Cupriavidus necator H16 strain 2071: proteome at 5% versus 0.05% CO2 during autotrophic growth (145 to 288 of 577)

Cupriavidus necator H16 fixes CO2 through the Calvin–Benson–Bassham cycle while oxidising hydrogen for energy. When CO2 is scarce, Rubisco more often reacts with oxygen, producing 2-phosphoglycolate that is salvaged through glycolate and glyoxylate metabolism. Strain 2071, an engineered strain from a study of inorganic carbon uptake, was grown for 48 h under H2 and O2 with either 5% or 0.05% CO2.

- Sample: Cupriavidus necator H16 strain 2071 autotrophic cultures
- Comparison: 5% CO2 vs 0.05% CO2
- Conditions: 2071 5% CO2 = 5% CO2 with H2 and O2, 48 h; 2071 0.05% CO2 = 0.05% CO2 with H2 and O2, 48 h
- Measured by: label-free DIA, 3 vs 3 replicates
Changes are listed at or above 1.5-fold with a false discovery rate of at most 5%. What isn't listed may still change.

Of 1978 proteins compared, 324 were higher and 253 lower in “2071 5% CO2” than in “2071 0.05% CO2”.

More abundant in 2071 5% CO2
- eda (2-dehydro-3-deoxy-phosphogluconate aldolase) — 4.8x, q=0.006
- H16_A2973 (ATPase) — 4.8x, q=0.02
- gspE (Type II secretion system protein E) — 4.7x, q=0.01
- gspF (General secretion pathway protein F) — 4.6x, q=0.01
- H16_A2916 (UPF0301 protein H16_A2916) — 4.6x, q=0.02
- H16_B1889 (Transcriptional regulator, IclR-family) — 4.6x, q=0.04
- H16_A0164 (Zn-dependent hydrolase including glyoxylase) — 4.5x, q=0.004
- hoxA (Hydrogenase transcriptional regulatory protein HoxA) — 4.4x, q=0.002
- H16_B1645 (3-dmu-9_3-mt domain-containing protein) — 4.4x, q=0.04
- H16_A1360 (Probable extra-cytoplasmic solute receptor) — 4.4x, q=0.01
- rpmC (Large ribosomal subunit protein uL29) — 4.4x, q=0.002
- cR (Multifunctional fusion protein) — 4.4x, q=0.02
- H16_A1187 (DUF1330 domain-containing protein) — 4.3x, q=0.03
- H16_A0158 (DUF1840 domain-containing protein) — 4.3x, q=0.05
- tadC2 (Flp pilus assembly protein TadC) — 4.2x, q=0.007
- ampC2 (Beta-lactamase class C) — 4.2x, q=0.01
- hoxI (Cyclic nucleotide-binding domain-containing protein) — 4.2x, q=6e-05
- H16_B0316 (Uncharacterized protein) — 4x, q=0.002
- H16_A1425 (dTDP-glucose 4-6-dehydratase) — 4x, q=0.0002
- coxM1 (Carbon monoxide dehydrogenase homolog, medium chain) — 4x, q=0.0002
- H16_B0192 (Tad_C domain-containing protein) — 4x, q=0.003
- H16_A1882 (Asp-tRNA Asn / Glu-tRNA Gln amidotransferase A subunit or related amidase) — 4x, q=0.009
- H16_A1121 (Cytochrome c553) — 3.9x, q=0.01
- H16_A2094 (DUF2817 domain-containing protein) — 3.9x, q=0.04
- H16_B2076 (Integral membrane protein) — 3.9x, q=0.001
- PHG342 (SCP domain-containing protein) — 3.8x, q=0.02
- ahpD (Alkyl hydroperoxide reductase AhpD) — 3.8x, q=0.01
- xdhB1 (Xanthine dehydrogenase, subunit B) — 3.7x, q=0.007
- H16_A3121 (Polyisoprenoid-binding protein) — 3.7x, q=0.007
- PHG180 (H-NS-like protein) — 3.7x, q=0.04
- H16_A1649 (3-Demethylubiquinone-9 3-methyltransferase) — 3.7x, q=0.002
- H16_A2767 (Membrane-bound serine protease, S49 family) — 3.6x, q=0.02
- H16_B2498 (Intracellular protease/amidase) — 3.6x, q=0.002
- H16_A0418 (Hypothetical membrane associated protein) — 3.5x, q=0.006
- phaR (Transcriptional regulator of phasin expression) — 3.5x, q=0.02
- H16_A3191 (Probable extra-cytoplasmic solute receptor) — 3.4x, q=0.02
- H16_A3570 (Cytochrome c551/c552) — 3.4x, q=0.007
- pntB3 (NAD(P) transhydrogenase subunit beta) — 3.4x, q=0.001
- arsC2 (Arsenate reductase) — 3.4x, q=0.008
- copP2 (Putative copper uptake P-type ATPase) — 3.4x, q=0.02
- H16_B2239 (Alkyl hydroperoxide reductase C) — 3.3x, q=0.01
- H16_A1536 (SDR family oxidoreductase) — 3.3x, q=0.01
- H16_A2556 (DUF4845 domain-containing protein) — 3.3x, q=0.006
- H16_B1259 (Uncharacterized protein) — 3.2x, q=0.03
- ftsQ (Cell division protein FtsQ) — 3.2x, q=0.01
- ubiE2 (Ubiquinone/menaquinone biosynthesis methyltransferase) — 3.2x, q=0.04
- H16_A3331 (Thiol:disulfide interchange protein) — 3.1x, q=0.002
- H16_B0991 (Probable extra-cytoplasmic solute receptor) — 3.1x, q=0.02
- phcR (Histidine kinase) — 3.1x, q=0.02
- gspG (Type II secretion system core protein G) — 3x, q=0.02
- H16_A1883 (Probable extra-cytoplasmic solute receptor) — 3x, q=0.01
- hypF1 (Carbamoyltransferase HypF homolog) — 3x, q=0.0008
- lptA (Lipopolysaccharide export system protein LptA) — 3x, q=0.03
- phaZ1 (Intracellular poly(3-hydroxybutyrate) depolymerase) — 3x, q=0.02
- H16_B0220 (Conserved hypothetical membrane associated protein) — 3x, q=0.02
- H16_B0825 (Lipoprotein) — 2.9x, q=0.02
- H16_B1374 (Transcriptional regulator, LysR-family) — 2.9x, q=0.02
- H16_A0992 (Uncharacterized protein) — 2.9x, q=0.007
- hoxV (Hydrogenase expression/formation protein HoxV) — 2.9x, q=0.0003
- H16_A0702 (ArsR family transcriptional regulator) — 2.9x, q=0.006
- H16_B1267 (Predicted dioxygenase of extradiol dioxygenase family) — 2.9x, q=0.01
- H16_A3285 (Probable extra-cytoplasmic solute receptor) — 2.8x, q=0.02
- fabI2 (Enoyl-[acyl-carrier-protein] reductase) — 2.8x, q=0.002
- ohr (Organic hydroperoxide resistance protein) — 2.8x, q=0.008
- H16_A1537 (Putative peptidase, S33 family) — 2.8x, q=0.009
- H16_B2499 (Penicillin G acylase) — 2.8x, q=0.003
- acrA6 (Cation/multidrug efflux system, mebrane-fusion component) — 2.8x, q=0.02
- H16_A3701 (Putative peptidoglycan binding domain) — 2.8x, q=0.0007
- kdgK (2-Keto-3-deoxygluconate kinase) — 2.8x, q=0.02
- H16_B2087 (Response regulator, NarL-family) — 2.8x, q=0.02
- H16_A1040 (Potassium binding protein Kbp) — 2.7x, q=0.02
- H16_A2213 (Non-heme haloperoxidase) — 2.7x, q=0.01

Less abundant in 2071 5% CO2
- rhlE1 (ATP-dependent RNA helicase RhlE) — 4.7x, q=0.005
- H16_A2687 (FOG: FHA domain protein) — 4.6x, q=0.002
- dppB1 (ABC-type transporter, permease component: PepT family) — 4.6x, q=0.002
- H16_A3567 (Conserved hypothetical secreted protein) — 4.6x, q=0.002
- paaE1 (Phenylacetic acid degradation protein E,flavodoxin reductase) — 4.6x, q=0.03
- cbbKP (Phosphoglycerate kinase, plasmid) — 4.6x, q=4e-05
- PHG066 (NifU domain-containing protein) — 4.6x, q=0.02
- iscR (Transcriptional regulator of iron sulfur clusterassembly (IscR)) — 4.4x, q=0.004
- H16_B2345 (PRC domain-containing protein) — 4.3x, q=0.007
- H16_B2351 (Short-chain dehydrogenase of various substrate specificities) — 4.3x, q=0.001
- H16_B0171 (Conserved hypothetical membrane protein) — 4.2x, q=0.04
- H16_A0223 (Exodeoxyribonuclease III) — 4.2x, q=0.01
- PHG264 (Hemerythrin domain-containing protein) — 4.2x, q=0.002
- H16_B1328 (HTH cro/C1-type domain-containing protein) — 4.2x, q=0.002
- H16_B0449 (NADP-specific glutamate dehydrogenase) — 4.2x, q=0.05
- H16_B0585 (CsbD domain-containing protein) — 4.1x, q=0.04
- narH (Respiratory nitrate reductase subunit) — 4.1x, q=0.0003
- nrdD (Anaerobic class III ribonucleotide reductase) — 4x, q=0.01
- nosZ (Nitrous-oxide reductase) — 3.9x, q=0.0002
- abmA (2-Aminobenzoyl-CoA monooxygenase/reductase) — 3.9x, q=0.0006
- H16_A0125 (Allophanate hydrolase subunit 2) — 3.8x, q=0.01
- fbp2 (Fructose-1,6-bisphosphatase class 1 2) — 3.8x, q=0.0005
- cyoA1 (Ubiquinol oxidase subunit 2) — 3.8x, q=0.006
- narG2 (Nitrate reductase (quinone)) — 3.8x, q=0.006
- cbbAC (Fructose-bisphosphate aldolase, chromosomal) — 3.7x, q=3e-05
- H16_B0141 (Coenzyme F420-dependent N5,N10-methylene tetrahydromethanopterin reductase) — 3.7x, q=0.04
- dadA1 (D-amino acid dehydrogenase) — 3.6x, q=0.0009
- narG (Nitrate reductase (quinone)) — 3.6x, q=0.0006
- H16_A0203 (Signal transduction histidine kinase) — 3.6x, q=0.003
- btuB (Outer membrane cobalamin receptor, TonB dependent(BtuB)) — 3.6x, q=0.009
- thiC (Phosphomethylpyrimidine synthase) — 3.6x, q=0.0004
- clpC2 (ATP-dependent protease Clp, ATPase subunit) — 3.6x, q=6e-05
- narH2 (Respiratory nitrate reductase beta chain (NarH)) — 3.6x, q=0.01
- PHG258 (Putative 2-nitropropane dioxygenase) — 3.5x, q=0.02
- H16_A0667 (Membrane protein) — 3.5x, q=0.01
- ccoP (Cbb3-type cytochrome c oxidase subunit) — 3.5x, q=0.002
- fdoG (Formate dehydrogenase alpha subunit) — 3.5x, q=0.001
- nuoH (NADH-quinone oxidoreductase subunit H) — 3.4x, q=0.02
- rpe2 (Ribulose-phosphate 3-epimerase 2) — 3.4x, q=0.0002
- cbbKC (Phosphoglycerate kinase, chromosomal) — 3.4x, q=6e-05
- ldh (L-lactate dehydrogenase) — 3.4x, q=0.01
- cbbAP (Fructose-bisphosphate aldolase, plasmid) — 3.4x, q=5e-05
- opgG (Glucans biosynthesis protein G) — 3.3x, q=0.03
- ubiU (Ubiquinone biosynthesis protein UbiU) — 3.3x, q=0.005
- H16_A1994 (DUF883 domain-containing protein) — 3.3x, q=0.01
- abmE (Putative translation initiation inhibitor, yjgH family) — 3.2x, q=0.004
- PHG228 (Usp domain-containing protein) — 3.2x, q=0.001
- H16_B1432 (Universal stress protein) — 3.2x, q=0.02
- nirS (Cytochrome cd1 nitrite reductase (NirS)) — 3.1x, q=0.008
- dat (Aminotransferase class IV (Putative D-alanine transaminase)) — 3.1x, q=0.01
- H16_B1757 (Acetyl/propionyl-CoA carboxylase, alpha subunit) — 3.1x, q=0.002
- ftsZ (Cell division protein FtsZ) — 3.1x, q=0.008
- adh (Alcohol dehydrogenase) — 3x, q=0.0004
- nfnB1 (Putative NADH dehydrogenase/NAD(P)H nitroreductase H16_A1142) — 3x, q=0.01
- gdhA1 (Glutamate dehydrogenase) — 3x, q=0.0009
- cyoB1 (Bo3-type quinol oxidase, subunit I) — 3x, q=0.01
- H16_B0584 (Conserved hypothetical periplasmic protein) — 3x, q=0.01
- treA (Neutral trehalase) — 3x, q=0.02
- hpd (4-Hydroxyphenylpyruvate dioxygenase) — 2.9x, q=0.0003
- abmD (Putative acyl-CoA dehydrogenase) — 2.9x, q=0.009
- H16_B2338 (Uncharacterized protein) — 2.9x, q=0.03
- H16_B2042 (Uncharacterized protein) — 2.9x, q=0.02
- fdoH (Formate dehydrogenase beta subunit) — 2.9x, q=0.009
- H16_A0443 (ABC-type transporter, ATPase and permease components) — 2.8x, q=0.003
- H16_A2906 (dTDP-4-dehydrorhamnose 3,5-epimerase) — 2.8x, q=0.01
- groELb (60 kDa chaperonin) — 2.8x, q=0.01
- H16_B1236 (Acyl-CoA hydrolase) — 2.8x, q=0.02
- H16_A0669 (Putative tyrosine-protein phosphatase H16_A0669) — 2.8x, q=0.001
- rpe1 (Ribulose-phosphate 3-epimerase 1) — 2.8x, q=0.002
- H16_A1211 (Universal stress protein, UspA family) — 2.8x, q=0.03
- H16_B1192 (Acyl-CoA dehydrogenase) — 2.7x, q=0.002
- H16_A3729 (Acriflavin resistance protein A) — 2.7x, q=0.0002